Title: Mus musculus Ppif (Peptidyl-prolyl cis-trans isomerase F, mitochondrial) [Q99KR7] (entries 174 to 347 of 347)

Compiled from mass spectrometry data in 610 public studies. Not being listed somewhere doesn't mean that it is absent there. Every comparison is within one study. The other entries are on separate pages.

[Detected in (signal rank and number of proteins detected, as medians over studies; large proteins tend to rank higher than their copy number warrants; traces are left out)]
lung — rank 2700 of 6000 (12 studies, middle half 2300 to 3300)
Hepa 1-6 cells — rank 2800 of 6100 (2 studies, 1100 to 4500)
kidney medullary cells — rank 2300 of 4200 (1 study)
RAW264.7 cells — rank 2600 of 5300 (3 studies, 1200 to 3500)
pancreatic islets — rank 2800 of 5900 (5 studies, 1100 to 2900)
glomeruli — rank 3600 of 9700 (1 study)
BMA3.1A7 cells — rank 2700 of 5500 (1 study)
embryo — rank 2700 of 5400 (2 studies, 2200 to 3100)
cortical cultures (Mus musculus with Human alphaherpesvirus 1) — rank 2300 of 4100 (1 study)
MutuDC cells — rank 2900 of 6400 (1 study)
cortical astrocytes — rank 3000 of 6500 (1 study)
B16-F10 cells — rank 3200 of 7400 (1 study)
round spermatids — rank 3100 of 7000 (1 study)
lung fibroblasts — rank 3100 of 7100 (1 study)
kidney glomerulus — rank 3500 of 8800 (1 study)
spinal cord stem cell cultures — rank 3300 of 7700 (1 study)
preosteoclasts — rank 2800 of 5600 (1 study)
ML-1 cells — rank 3200 of 7000 (1 study)
activated B cells — rank 3500 of 7800 (2 studies, 2100 to 4800)
retinal progenitor cells — rank 2700 of 4700 (1 study)
circle of Willis — rank 2500 of 4000 (1 study)
KPK cells — rank 2400 of 3700 (1 study)
Pfa1 cells — rank 2600 of 4100 (1 study)
gonadal white adipocytes — rank 3500 of 7600 (1 study)
pancreatic cancer cells — rank 3400 of 7100 (1 study)
E0771 cells — rank 3100 of 6000 (1 study)
spermatocytes — rank 3400 of 7000 (1 study)
head — rank 3100 of 5800 (1 study)
AML cells — rank 3100 of 5600 (1 study)
ileum — rank 3200 of 6100 (1 study)
back skin — rank 2500 of 3600 (1 study)
mIMCD-3 cells — rank 2900 of 5100 (2 studies, 2200 to 3600)
KP-1 cells — rank 2500 of 3600 (1 study)
liver-recruited macrophages — rank 2800 of 4600 (1 study)
bone marrow monocytes — rank 2700 of 4200 (1 study)
subcutaneous white adipose tissue — rank 3500 of 6900 (2 studies)
alveolar type 2 cells — rank 2600 of 3700 (1 study)
thymus — rank 3800 of 7900 (2 studies, 3600 to 3900)
femur — rank 3400 of 6200 (1 study)
bone marrow-derived macrophages — rank 3400 of 6400 (4 studies, 2700 to 4300)
γδT17 cells — rank 3400 of 6100 (1 study)
CLU177 cells — rank 2800 of 4100 (1 study)
hippocampal neurons — rank 3900 of 8000 (1 study)
neural stem cells — rank 3600 of 6500 (2 studies, 2000 to 5200)
microglia — rank 3500 of 6000 (4 studies, 3200 to 5200)
nucleus accumbens — rank 3400 of 5400 (1 study)
pericytes — rank 3400 of 5000 (1 study)
testis — rank 4200 of 7800 (4 studies, 2700 to 4900)
sciatic nerve — rank 4000 of 6700 (4 studies, 2100 to 4800)
blood myeloid cells — rank 3800 of 6000 (1 study)
J774A.1 cells — rank 3900 of 5900 (1 study)
paw skin — rank 4200 of 6900 (2 studies, 3700 to 4700)
peritoneal macrophages — rank 4200 of 6800 (1 study)
pelvis — rank 4200 of 6100 (1 study)
mast cells — rank 4500 of 6600 (1 study)
C2C12 cells — rank 5000 of 7200 (1 study)
primary neurons — rank 5900 of 9200 (1 study)

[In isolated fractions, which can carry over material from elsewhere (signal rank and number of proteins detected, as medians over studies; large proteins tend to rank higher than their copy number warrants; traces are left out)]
heart, mitochondria — rank 140 of 890 (11 studies, middle half 98 to 190)
heart left ventricle, soluble fraction — rank 350 of 3800 (1 study)
skeletal muscle, mitochondria — rank 170 of 800 (2 studies, 140 to 210)
kidney, nuclear extract — rank 520 of 7200 (1 study)
mesothelial cells, membranes — rank 400 of 3700 (1 study)
brown adipocytes, mitochondria — rank 390 of 3200 (1 study)
kidney, mitochondria — rank 240 of 1100 (2 studies, 200 to 280)
primary hepatocytes, culture medium — rank 380 of 2900 (1 study)
heart, membranes — rank 460 of 3800 (2 studies, 280 to 630)
brain and spinal cord, myelin — rank 560 of 4400 (1 study)
liver, mitochondria — rank 370 of 1800 (6 studies, 300 to 440)
liver, nuclear extract — rank 710 of 6500 (1 study)
striatum, synaptosomes — rank 780 of 7800 (1 study)
brown adipose tissue, mitochondria — rank 320 of 1200 (4 studies, 150 to 430)
brain, myelin — rank 300 of 1000 (1 study)
dental epithelium, nucleus — rank 450 of 2000 (1 study)
brain, mitochondria — rank 600 of 2700 (2 studies, 520 to 670)
GT1-7 cells, mitochondria — rank 750 of 3400 (1 study)
lung, nuclear extract — rank 1400 of 7400 (1 study)
embryonic stem cells, nuclear extract — rank 990 of 3800 (1 study)
liver, cytoplasm — rank 1400 of 6600 (1 study)
inferior colliculus, synaptosome-enriched P2 fraction — rank 1200 of 4700 (1 study)
embryonic stem cells, nucleus — rank 1200 of 4200 (1 study)
hippocampus, synaptosomes — rank 1400 of 5000 (3 studies, 930 to 1700)
cerebral cortex, synaptosomes — rank 1900 of 8100 (1 study)
bone marrow, membranes — rank 1900 of 8500 (1 study)
cerebral cortex, synaptoneurosomes — rank 2200 of 8600 (1 study)
brain microvessels, microvascular fragments — rank 2500 of 9100 (1 study)

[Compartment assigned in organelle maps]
mitochondrion — cortical neurons, primary neurons, kidney, liver, tibialis anterior muscle, E14TG2a cells, RAW264.7 cells

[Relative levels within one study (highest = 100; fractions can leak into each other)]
heart mitochondria 100, brown adipose tissue mitochondria 24, kidney mitochondria 23, liver mitochondria 13
left ventricle 100, right ventricle 99, right atrium 21, left atrium 21
kidney 100, lung 47, thymus 1, spleen 1
skeletal muscle 100, muscle-tendon junction 60, tendon 17
BV-2 cells 100, microglia 9, cultured microglia 6
kidney 100, liver 84, brain 49
dorsal spinal cord 100, sciatic nerve 25, dorsal root ganglion 19, paw skin 19
fractions of 4T1 cells: motile vesicles 100, blebbisomes 33, 2800 g pellet 10, large extracellular vesicles 3

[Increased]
anti-IgM (40 h) vs naive [B cells purified from lymph nodes of adult C57BL/6 mice]: 1.6-fold (n=3)
anti-IgM + anti-CD40 (40 h) vs naive [B cells purified from lymph nodes of adult C57BL/6 mice]: 1.7-fold (n=3)
anti-IgM + anti-CD40 + IL-4 (40 h) vs naive [B cells purified from lymph nodes of adult C57BL/6 mice]: 1.5-fold (n=3)
4 weeks vs 1 week of age [brain of C57BL/6J mice]: 2.5-fold (n=9)
cold (6 °C) for 3 days vs thermoneutrality (30 °C) [crude mitochondrial fraction from brown adipose tissue of adult mice]: 2.2-fold (n=3)
cold (6 °C) for 7 days vs thermoneutrality (30 °C) [crude mitochondrial fraction from brown adipose tissue of adult mice]: 2.9-fold (n=3)
12 weeks high-fat diet vs chow diet, in wild type [brown adipose tissue of mice]: 3.3-fold (n=4)
CD3/CD28 activation for 24 h vs non-stimulated, empty vector [primary CD4+ T cells from mice transduced with an empty vector]: 1.6-fold (n=4)
CD3/CD28 activation for 48 h vs non-stimulated, empty vector [primary CD4+ T cells from mice transduced with an empty vector]: 2-fold (n=4)
Dot1l knockout vs wild type [mouse CD8 T cells activated and expanded in culture for 8 days]: 1.6-fold (n=4)
ZNG1 mutant vs wild type, both with Beng50 [cultured mouse cells with mutant ZNG1 vs cultured mouse cells with wild-type ZNG1]: 3.6-fold (n=4)
CYLD-deficient vs wild-type, day 4 of reprogramming [mouse embryonic fibroblasts and early iPSC colonies during reprogramming with Yamanaka factors]: 1.6-fold (n=3)
day 3 vs day 0 of reprogramming, wild-type [mouse embryonic fibroblasts and early iPSC colonies during reprogramming with Yamanaka factors]: 2-fold (n=3)
day 3 vs day 0 of reprogramming, CYLD-deficient [mouse embryonic fibroblasts and early iPSC colonies during reprogramming with Yamanaka factors]: 1.7-fold (n=3)
COX10 knockout vs wild type [gastrocnemius muscle of adult male mice]: 3.2-fold (n=3)
type 2 diabetes (DMSO vehicle) vs healthy control [hippocampus of adult mice]: 2.3-fold (n=4)
4 weeks vs 1 week of age [kidney of C57BL/6J mice]: 2.8-fold (n=10)
DEN-induced tumor vs saline-treated liver [mitochondria isolated from liver of adult C3H/HeJ mice]: 2.4-fold (n=8)
DEN-induced tumor vs nontumor tissue of DEN-treated mice [mitochondria isolated from liver of adult C3H/HeJ mice]: 1.5-fold (n=9)
Apc/Smad4 intestinal cancer cachexia vs wild-type littermates, females [liver of C57BL/6N-background mice]: 1.3-fold (n=2)
SEKI melanoma xenograft cachexia vs tumour-free controls, males [liver of BALB/c nude mice]: 1.4-fold (n=2)
IMT vs vehicle, both on a chow diet [liver tissue of adult male C57BL/6N mice on a chow diet]: 1.6-fold (n=3)
IMT vs vehicle, both on a high-fat diet [liver tissue of adult male C57BL/6N mice on a high-fat diet]: 1.6-fold (n=3)
liver-specific Lonp1 knockout vs wild type [liver of mice]: 2-fold (n=3)
hepatocyte-specific Atg7 knockout vs control [cytoplasmic fraction of livers from 3-month-old C57BL/6 mice]: 1.8-fold
IgE and IL-4 vs untreated [cultured primary mouse mast cells]: 2.2-fold (n=4)
osmotic stress (sucrose 450 mosm/L, 24 h) vs control medium, both Bpgm knockdown [mouse embryonic fibroblast (MEF) cells]: 1.5-fold (n=5)
BB94 vs DMSO [conditioned medium of cultured pancreatic cancer cells derived from KPCP mouse tumors]: 1.5-fold (n=3)
beta-cell Vps41 knockout vs floxed control [pancreatic islets of female mice]: 2.3-fold (n=3)
overfeeding-induced obesity vs ad libitum obesity [conditioned medium from ex vivo cultured perigonadal adipose tissue of adult male C57BL/6J mice]: 2-fold (n=5)
imiquimod with vehicle gel vs vehicle gel only [back skin of adult mice]: 1.9-fold (n=6)
cold (5 °C) vs thermoneutral (30 °C), 3 weeks [subcutaneous white adipose tissue of male C57BL/6J mice]: 5.8-fold (n=5)

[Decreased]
epithelial Dhps deletion vs floxed control, both infected with Citrobacter rodentium [isolated colonic epithelial cells of mice]: 1.6-fold (n=3)
Usp30 knockout vs wild type, IL-2 maintained [in vitro activated cytotoxic T lymphocytes from mouse, maintained in IL-2]: 3.4-fold (n=4)
Usp30 knockout vs wild type, both restimulated with anti-CD3 for 4.5 h [in vitro activated cytotoxic T lymphocytes from mouse, maintained in IL-2]: 2.8-fold (n=4)
Usp30 knockout vs wild type, both restimulated with anti-CD3 for 4.5 h plus cycloheximide [in vitro activated cytotoxic T lymphocytes from mouse, maintained in IL-2]: 3.2-fold (n=4)
120 h vs 0 h [mouse embryonic stem cell-derived gastruloids]: 1.5-fold (n=3)
Bud23 knockout (Mck-Cre) vs Cre-negative littermate control [hearts of 26-day-old Bud23 fl/fl mice]: 1.5-fold (n=3)
heterozygous Chchd10 mutant knock-in vs wild type [heart tissue of mice]: 1.5-fold (n=4)
Mterf4 knockout vs control [Percoll-purified mitochondria from hearts of mice]: 1.6-fold (n=4)
Rbm20-R636Q homozygous (DCM) vs wild type, both given PBS [hearts of mice]: 1.4-fold (n=4)
Rbm20 R636Q knock-in vs wild type [NP-40 soluble fraction of left ventricles of 14-17 week old mice]: 1.5-fold (n=6)
unilateral ureteral obstruction vs sham operation [kidney of adult mice]: 2.6-fold (n=5)
high-fat diet alternating with ketogenic diet vs high-fat diet alone [liver of adult male C57BL/6J mice]: 1.5-fold (n=2)
32 °C vs 37 °C, both in 350 mOsm/l medium [quiescent primary lung fibroblasts from mice, grown to confluence in culture]: 1.3-fold (n=2)
tirapazamine-resistant subline (kept in 5 µM tirapazamine) vs parental line [mouse MH22a hepatoma cells]: 1.5-fold (n=3)
Pkp2 conditional knockout vs control [right ventricle of mice]: 1.4-fold (n=5)
high-fat diet, L-NAME and chronic hypoxia vs standard chow diet [right ventricle of adult mice]: 1.5-fold (n=4)
cligosiban vs vehicle gel, both with imiquimod [back skin of adult mice]: 1.6-fold (n=6)
anti-IL-17RA antibody vs vehicle gel, both with imiquimod [back skin of adult mice]: 1.8-fold (n=6)

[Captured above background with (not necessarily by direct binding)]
BirA*-LSD1 pull-down vs BirA*-NLS, before retinoic acid [streptavidin pull-downs from mouse embryonic stem cells stably expressing BirA* fusion proteins]: 4.7-fold (n=4)

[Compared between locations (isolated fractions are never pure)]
MoVes vs large EVs [extracellular vesicles from mouse 4T1 breast cancer cells]: 29-fold higher (n=3)
MDVs vs parental mitochondria, PINK1 wild-type [Mus musculus brain]: 4.2-fold higher (n=3)
MDVs vs parental mitochondria, PINK1 knockout [Mus musculus brain]: 3.8-fold higher (n=3)
isolated brain endothelial cells vs full brain tissue [Mus musculus]: 2.2-fold lower (n=4)
cerebellum vs hippocampus, males [Mus musculus synaptic membranes]: 2.2-fold higher (n=4)
secretory progenitors and deep crypt secretory cells vs stem cells [Mus musculus]: 2.2-fold higher (n=3)
cTECs vs mTECs [Mus musculus]: 1.4-fold lower (n=3)
dorsal spinal cord vs dorsal root ganglia [Mus musculus]: 5.2-fold higher (n=6)
BFP-positive vs reporter-negative cells [FACS-sorted cells from mouse embryonic stem cell-derived gastruloids]: 1.5-fold higher (n=3)
heart vs brown adipose tissue [Mus musculus mitochondria]: 4.4-fold higher (n=5)
heart vs skeletal muscle mitochondria, fed [Mus musculus mitochondria]: 2.6-fold higher (n=5)
heart vs skeletal muscle [Mus musculus]: 1.7-fold higher (n=4)
kidney vs liver [Mus musculus mitochondria]: 1.8-fold higher (n=5)
kidney vs brain [Mus musculus]: 1.5-fold higher (n=2)
kidney vs brain [Mus musculus]: 2-fold higher (n=2)
kidney vs liver, ZT4 [Mus musculus nuclear extract]: 1.5-fold higher (n=3)
kidney vs liver, ZT7 [Mus musculus nuclear extract]: 1.7-fold higher (n=3)
left atrium vs left ventricle [heart tissue of mice]: 4.5-fold lower (n=3)
liver vs heart [Mus musculus mitochondria]: 7.3-fold lower (n=5)
lobule layer 8 vs lobule layer 1 [hepatocytes sorted by CD73 and E-cadherin from mouse liver]: 1.6-fold higher (n=5)
liver vs brain [Mus musculus]: 1.7-fold higher (n=2)
lung vs kidney [Mus musculus]: 2.1-fold lower (n=3)
lung vs liver, ZT10 [Mus musculus nuclear extract]: 2.7-fold lower (n=3)
pDC vs cDC1 [Mus musculus]: 3.3-fold higher (n=4)
pDC vs cDC2 [Mus musculus]: 3.1-fold higher (n=4)
right atrium vs right ventricle [heart tissue of mice]: 4.7-fold lower (n=3)
epithelial cell-enriched fraction vs whole jejunum tissue [Mus musculus]: 1.8-fold higher (n=9)
tendon vs central muscle [soleus muscle of mice, dissected into parts]: 5.9-fold lower (n=4)
tendon vs muscle-tendon junction [soleus muscle of mice, dissected into parts]: 3.7-fold lower (n=4)